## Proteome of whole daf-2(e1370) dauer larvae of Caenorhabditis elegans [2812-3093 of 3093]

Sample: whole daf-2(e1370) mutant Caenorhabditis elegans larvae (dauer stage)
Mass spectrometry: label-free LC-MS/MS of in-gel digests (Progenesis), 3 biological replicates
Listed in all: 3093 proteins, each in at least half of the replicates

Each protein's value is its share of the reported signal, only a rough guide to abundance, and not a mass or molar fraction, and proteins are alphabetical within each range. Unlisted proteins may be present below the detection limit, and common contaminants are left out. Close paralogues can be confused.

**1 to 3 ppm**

| gene name | protein |
| --- | --- |
| acp-5 | ACid Phosphatase family |
| apb-3 | AP-3 complex subunit beta |
| atg-2 | Autophagy-related protein 2 |
| bam-2 | Neurexin-related protein bam-2 |
| byn-1 | Uncharacterized protein byn-1 |
| C01B10.10 | Carboxylesterase type B domain-containing protein |
| C01G5.5 | NADP-dependent oxidoreductase domain-containing protein |
| C01H6.8 | Sensitive to high expression protein 9, mitochondrial |
| C07D10.5 | PAP-associated domain-containing protein |
| C17C3.1 | Palmitoyl-CoA hydrolase |
| C26B9.3 | Uncharacterized protein |
| C44E4.5 | NudC domain-containing protein 1 |
| C45B2.2 | Neuropeptide-Like Protein |
| C45B2.6 | phospholipase A2 |
| C49C3.10 | Protein kinase domain-containing protein |
| C53D5.5 | Gamma-glutamyltranspeptidase 1 |
| C55A6.4 | DeHydrogenases, Short chain |
| cdgs-1 | Phosphatidate cytidylyltransferase |
| cdh-10 | CaDHerin family |
| CELE_F01F1.2 | COX assembly mitochondrial protein |
| CELE_F12E12.11 | DeHydrogenases, Short chain |
| CELE_F13H8.2 | Small-subunit processome Utp12 domain-containing protein |
| CELE_F15G9.1 | Suppressor protein SRP40 |
| CELE_F17B5.1 | protein-disulfide reductase |
| CELE_F33D11.10 | RNA helicase |
| CELE_F40F8.11 | NADAR domain-containing protein |
| CELE_F47B8.3 | Glutaredoxin domain-containing protein |
| CELE_F49D11.10 | WD_REPEATS_REGION domain-containing protein |
| CELE_F58E6.13 | EGF-like domain-containing protein |
| CELE_K01G5.9 | TASPase homolog |
| CELE_K02C4.3 | USP domain-containing protein |
| CELE_K07A12.1 | Nulp1-pending protein |
| CELE_M02H5.8 | 30S ribosomal protein S15 |
| CELE_R10H10.6 | riboflavin kinase |
| CELE_R166.2 | Cleft lip and palate transmembrane protein 1 homolog |
| CELE_T04C12.7 | Conserved plasma membrane protein |
| CELE_T14B4.1 | tRNA/rRNA methyltransferase SpoU type domain-containing protein |
| CELE_T19E7.6 | SCP2_2 domain-containing protein |
| CELE_T27A3.6 | Molybdopterin synthase catalytic subunit |
| CELE_W07E6.2 | NLE domain-containing protein |
| CELE_Y39A1A.3 | Sjogren's syndrome/scleroderma autoantigen 1 (Autoantigen p27) |
| CELE_Y45F10D.7 | WD_REPEATS_REGION domain-containing protein |
| CELE_Y48A5A.3 | Ubiquinol-cytochrome-c reductase complex assembly factor 2 |
| CELE_Y48B6A.13 | Diphosphomevalonate decarboxylase |
| CELE_Y48E1C.4 | SnoaL-like domain-containing protein |
| CELE_Y48G1A.4 | Nucleolar protein 14 |
| CELE_Y48G9A.9 | Protein-tyrosine-phosphatase |
| CELE_Y53C12B.1 | U3 small nucleolar RNA-associated protein 13 C-terminal domain-containing protein |
| CELE_ZK1127.6 | Uncharacterized protein |
| CELE_ZK228.4 | N-acetyltransferase domain-containing protein |
| cka-1 | Choline Kinase A |
| crld-1 | Protein disulfide isomerase crld-1 |
| csnk-1 | Casein kinase I gamma |
| cul-4 | Cullin-4 |
| cyh-1 | CYclin H |
| cyn-4 | Peptidyl-prolyl cis-trans isomerase 4 |
| ddx-19 | DEAD boX helicase homolog |
| ddx-27 | DEAD boX helicase homolog |
| denn-4 | DENN domain type RAB GEF |
| dlc-2 | Probable dynein light chain 2, cytoplasmic |
| evl-14 | Cnd1 domain-containing protein |
| exl-1 | Chloride intracellular channel exl-1 |
| F27D4.4 | Zinc finger CCCH domain-containing protein 15 homolog |
| F46F11.1 | Inositol hexakisphosphate and diphosphoinositol-pentakisphosphate kinase |
| F55F8.3 | Periodic tryptophan protein 2 homolog |
| frm-5.1 | FERM domain (Protein4.1-ezrin-radixin-moesin) family |
| gad-3 | Probable aldehyde oxidase gad-3 |
| glb-10 | GLoBin related |
| gly-4 | Polypeptide N-acetylgalactosaminyltransferase 4 |
| haf-3 | HAlF transporter (PGP related) |
| haf-6 | HAlF transporter (PGP related) |
| hpo-11 | Protein kinase domain-containing protein |
| hsp-70 | Heat Shock Protein |
| isy-1 | Protein isy-1 |
| kdin-1 | KiDINs220 (Vertebrate scaffold protein) homolog |
| kin-20 | Casein kinase I isoform delta |
| klp-7 | Kinesin-like protein |
| let-2 | Collagen alpha-2(IV) chain |
| let-716 | rRNA biogenesis protein RRP5 |
| lid-1 | Abhydrolase domain-containing protein lid-1 |
| maph-1.3 | Microtubule-Associated Protein Homolog |
| mix-1 | Mitotic chromosome and X-chromosome-associated protein mix-1 |
| mrp-1 | ABC-type glutathione-S-conjugate transporter |
| mrpl-20 | Mitochondrial Ribosomal Protein, Large |
| mrpl-39 | Mitochondrial Ribosomal Protein, Large |
| mrpl-4 | Mitochondrial Ribosomal Protein, Large |
| nhl-2 | NHL (Ring finger b-box coiled coil) domain containing |
| npp-25 | Transmembrane protein 33 homolog |
| pbo-1 | EF-hand domain-containing protein |
| pbrm-1 | PolyBRoMo domain containing |
| pes-7 | Patterned Expression Site |
| pfut-1 | GDP-fucose protein O-fucosyltransferase 1 |
| pkc-3 | Protein kinase C-like 3 |
| pod-1 | Coronin-7 |
| ptrn-1 | Patronin (microtubule-binding protein) homolog |
| rap-2 | RAP homolog (Vertebrate Rap GTPase family) |
| rga-1 | Rho GTPase Activating protein |
| rgr-1 | Mediator of RNA polymerase II transcription subunit 14 |
| rgs-3 | Regulator of G protein Signaling |
| rpb-4 | RNA Polymerase II (B) subunit |
| rsd-3 | ENTH domain-containing protein |
| rsl-24D1 | Probable ribosome biogenesis protein RLP24 |
| rsp-7 | Probable splicing factor, arginine/serine-rich 7 |
| sap-49 | Splicing factor 3B subunit 4 |
| set-26 | Histone-lysine N-methyltransferase set-26 |
| sig-7 | Peptidyl-prolyl cis-trans isomerase sig-7 |
| skat-1 | Probable amino acid transporter skat-1 |
| slc-36.2 | SLC (SoLute Carrier) homolog |
| smgl-1 | Neuroblastoma-amplified sequence |
| tmem-131 | Transmembrane protein 131 homolog |
| trpp-11 | TRansport Protein Particle |
| ugt-58 | Putative UDP-glucuronosyltransferase ugt-58 |
| unc-26 | Synaptojanin |
| unc-37 | Transcription factor unc-37 |
| unc-64 | Syntaxin-1A homolog |
| ztf-4 | Zinc finger putative Transcription Factor family |

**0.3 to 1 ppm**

| symbol | description |
| --- | --- |
| acl-3 | ACyLtransferase-like |
| alkb-8 | ALKylated DNA repair protein AlkB homolog |
| C02F5.3 | Uncharacterized GTP-binding protein C02F5.3 |
| C06H2.2 | Phosphatidylcholine transfer protein |
| C25H3.4 | SUI1 domain-containing protein |
| C26C6.9 | GOLD domain-containing protein |
| C36B7.6 | Cleft lip and palate transmembrane protein 1 homolog |
| C49H3.3 | UPF0642 protein YBL028C |
| catp-3 | Cation transporting ATPase |
| cdc-73 | Cell division cycle protein 73 |
| cdk-5 | Cyclin-dependent-like kinase 5 |
| ceh-38 | Homeobox protein ceh-38 |
| CELE_F10G7.10 | Uncharacterized protein |
| CELE_F19F10.9 | SNU (Yeast Small NUclear ribonucleoprotein associated) homolog |
| CELE_F41H10.4 | GRIP domain-containing protein |
| CELE_F43H9.4 | Glycine N-acyltransferase-like protein |
| CELE_F54A3.2 | TOG domain-containing protein |
| CELE_F55F10.1 | Midasin |
| CELE_H40L08.1 | UBX domain-containing protein |
| CELE_H43I07.3 | Dolichyl-phosphate beta-glucosyltransferase |
| CELE_K02B12.7 | ADP-ribosylation factor GTPase-activating protein 1 |
| CELE_K11D2.5 | Mitochondrial transcription termination factor family protein |
| CELE_R08F11.1 | Non-lysosomal glucosylceramidase |
| CELE_R11A8.7 | K Homology domain-containing protein |
| CELE_R11D1.4 | DUF19 domain-containing protein |
| CELE_T03G11.6 | DREV methyltransferase |
| CELE_T06E6.1 | WD repeat-containing protein 74 |
| CELE_T10B10.3 | RUN domain-containing protein |
| CELE_T11G6.8 | Pre-mRNA-splicing factor RBM22 |
| CELE_T16G12.6 | Exportin-T |
| CELE_T19A5.1 | TPR_REGION domain-containing protein |
| CELE_T26C5.3 | Acetyl-coenzyme A transporter 1 |
| CELE_Y25C1A.7 | Protein YIPF |
| CELE_Y48C3A.14 | DNA topoisomerase |
| CELE_Y53F4B.21 | HEPN_LA2681 domain-containing protein |
| CELE_Y54E2A.4 | Activating signal cointegrator 1 complex subunit 3 |
| CELE_Y54G2A.75 | Thioredoxin-like protein |
| CELE_Y73F8A.27 | 2Fe-2S ferredoxin-type domain-containing protein |
| CELE_ZK688.5 | Ubiquitin-like domain-containing protein |
| chat-1 | CDC50 family protein chat-1 |
| che-3 | Cytoplasmic dynein 2 heavy chain 1 |
| cku-80 | ATP-dependent DNA helicase II subunit 2 |
| clec-1 | C-type LECtin |
| cnnm-1 | Metal transporter cnnm-1 |
| coa-7 | Cytochrome c oxidase assembly factor 7 homolog |
| cogc-6 | Conserved oligomeric Golgi complex subunit 6 |
| cst-1 | Serine/threonine-protein kinase cst-1 |
| cul-5 | Cullin-5 |
| dcaf-1 | DDB1- and CUL4-associated factor homolog 1 |
| dcr-1 | Endoribonuclease dcr-1 |
| ddl-3 | Daf-16-Dependent Longevity (WT but not daf-16 lifespan increased) |
| deps-1 | P-granule-associated protein deps-1 |
| dhp-1 | Dihydropyrimidinase 1 |
| dhs-27 | Uncharacterized oxidoreductase dhs-27 |
| dnj-9 | DNaJ domain (Prokaryotic heat shock protein) |
| elpc-3 | Elongator complex protein 3 |
| epg-7 | Ectopic P Granules |
| etc-1 | E3 ubiquitin-protein ligase etc-1 |
| exo-3 | DNA-(apurinic or apyrimidinic site) lyase |
| F23B12.7 | Uncharacterized protein F23B12.7 |
| F40B5.2 | Putative metallophosphoesterase F40B5.2 |
| F52C9.3 | Uncharacterized protein F52C9.3 |
| fat-5 | Delta(9)-fatty-acid desaturase fat-5 |
| fld-1 | TLC domain-containing protein fld-1 |
| fmo-5 | Dimethylaniline monooxygenase |
| fre-1 | NADPH-dependent diflavin oxidoreductase 1 |
| gpa-17 | G Protein, Alpha subunit |
| gpa-7 | Guanine nucleotide-binding protein alpha-7 subunit |
| gpx-7 | Glutathione peroxidase |
| hda-10 | Histone DeAcetylase |
| hil-3 | Histone H1.3 |
| hpo-36 | Fibronectin type-III domain-containing protein |
| hum-6 | Unconventional myosin heavy chain 6 |
| ida-1 | Receptor-type tyrosine-protein phosphatase-like ida-1 |
| ikke-1 | Inhibitor of nuclear factor kappa-B kinase epsilon subunit homolog 1 |
| K11H12.1 | Putative bolA-like protein K11H12.1 |
| lin-13 | Zinc finger protein lin-13 |
| lin-5 | Spindle apparatus protein lin-5 |
| lron-9 | ELRR (Extracellular Leucine-Rich Repeat) ONly |
| maa-1 | Membrane Associated Acyl-CoA binding protein |
| mans-1 | alpha-1,2-Mannosidase |
| mboa-3 | Lysophospholipid acyltransferase |
| mel-46 | ATP-dependent RNA helicase |
| mrg-1 | Mortality factor related protein 1 |
| nceh-1 | Neutral Cholesterol Ester Hydrolase homolog |
| ncx-3 | Na/Ca eXchangers |
| nhr-1 | Nuclear hormone receptor family member nhr-1 |
| nstp-5 | Nucleotide Sugar TransPorter family |
| nsun-4 | 5-cytosine rRNA methyltransferase nsun-4 |
| nsun-5 | 26S rRNA (cytosine-C(5))-methyltransferase nsun-5 |
| obr-3 | Oxysterol Binding protein (OSBP) Related |
| ooc-5 | Torsin-like protein |
| pars-2 | Prolyl Amino-acyl tRNA Synthetase |
| pcf-11 | Polyadenylation and cleavage factor homolog 11 |
| pde-3 | Phosphodiesterase |
| pdp-1 | Pyruvate Dehydrogenase Phosphatase homolog |
| pgl-3 | Guanyl-specific ribonuclease pgl-3 |
| pho-1 | Intestinal acid phosphatase |
| pis-1 | PIS (Pax-2, IA-1/6, Smad-2 interacting protein) homolog |
| R144.12 | Uncharacterized protein R144.12 |
| rab-37 | RAB family |
| rars-2 | Arginyl(R) Amino-acyl tRNA Synthetase |
| ras-1 | GTP binding protein |
| rle-1 | Regulation of longevity by E3 ubiquitin-protein ligase |
| rnp-6 | Poly(U)-binding-splicing factor rnp-6 |
| rpb-11 | Probable DNA-directed RNA polymerase II subunit RPB11 |
| rsp-5 | Probable splicing factor, arginine/serine-rich 5 |
| sec-10 | Exocyst complex component 5 |
| sek-3 | SAPK/ERK kinase |
| sel-11 | E3 ubiquitin-protein ligase hrd-1 |
| sfxn-5 | Sideroflexin-5 |
| smg-2 | Regulator of nonsense transcripts 1 |
| soap-1 | Sorting Of Apical Proteins |
| sql-1 | Suppressor of gpa-3QL dye-filling defect |
| src-1 | Tyrosine protein-kinase src-1 |
| tag-321 | Transmembrane protein 65 |
| tat-1 | Phospholipid-transporting ATPase tat-1 |
| thoc-2 | THO Complex (Transcription factor/nuclear export) subunit |
| tlk-1 | Tousled-Like Kinase |
| toca-1 | Transducer of Cdc42-dependent actin assembly protein 1 homolog |
| tre-1 | Trehalase |
| ugt-11 | UDP-GlucuronosylTransferase |
| unc-119 | Uncharacterized protein |
| usp-48 | Ubiquitin carboxyl-terminal hydrolase usp-48 |
| usp-50 | Ubiquitin Specific Protease |
| vha-4 | V-type proton ATPase 21 kDa proteolipid subunit c'' |
| vha-6 | V-type proton ATPase 116 kDa subunit a 3 |
| vps-16 | Vacuolar protein sorting-associated protein 16 homolog |
| vps-18 | Vacuolar protein sorting-associated protein 18 homolog |
| vps-26 | Related to yeast Vacuolar Protein Sorting factor |
| vps-34 | Phosphatidylinositol 3-kinase catalytic subunit type 3 |
| wdr-12 | Ribosome biogenesis protein WDR12 homolog |
| wht-2 | WHiTe (Drosophila) related ABC transporter |
| wsp-1 | WASP (Actin cytoskeleton modulator) homolog |
| xnp-1 | Transcriptional regulator ATRX homolog |
| Y39B6A.34 | COA8 family protein Y39B6A.34, mitochondrial |
| ZK1127.4 | Protein BCCIP homolog |

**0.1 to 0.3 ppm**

| symbol | protein name |
| --- | --- |
| alh-2 | ALdehyde deHydrogenase |
| C01H6.4 | Flavin-containing monooxygenase |
| C31H5.6 | BAAT/acyl-CoA thioester hydrolase protein |
| C47D12.2 | Dymeclin |
| CELE_F15E6.6 | Xanthine dehydrogenase |
| CELE_F25B4.7 | ADP/ATP translocase |
| CELE_F42F12.3 | 3-oxo-5alpha-steroid 4-dehydrogenase (NADP(+)) |
| CELE_F53F4.4 | DUF19 domain-containing protein |
| CELE_T07C4.3 | ANK_REP_REGION domain-containing protein |
| CELE_T24G10.2 | DM2 domain-containing protein |
| CELE_Y23H5B.5 | U3 small nucleolar RNA-associated protein 15 homolog |
| CELE_Y43F4B.9 | methylated diphthine methylhydrolase |
| CELE_Y75B8A.24 | 1-phosphatidylinositol 4-kinase |
| cyp-25a3 | CYtochrome P450 family |
| dip-2 | Disco-Interacting Protein 2 homolog |
| dpy-28 | Condensin complex subunit 1 |
| gck-4 | Germinal Center Kinase family |
| hmr-1 | Cadherin-related hmr-1 |
| hum-2 | Heavy chain, Unconventional Myosin |
| let-502 | Rho-associated protein kinase let-502 |
| lpd-3 | LiPid Depleted |
| msh-2 | MSH (MutS Homolog) family |
| prpf-4 | Vertebrate Pre-mRNA Processing Factor |
| rha-1 | ATP-dependent RNA helicase A |
| tut-1 | Cytoplasmic tRNA 2-thiolation protein 1 |
| ugt-19 | UDP-GlucuronosylTransferase |
| vps-11 | Vacuolar protein sorting-associated protein 11 homolog |

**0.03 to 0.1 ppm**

| symbol | description |
| --- | --- |
| CELE_F55H12.5 | Tyrosine-protein phosphatase domain-containing protein |
| cid-1 | Caffeine Induced Death (S. pombe Cid) homolog |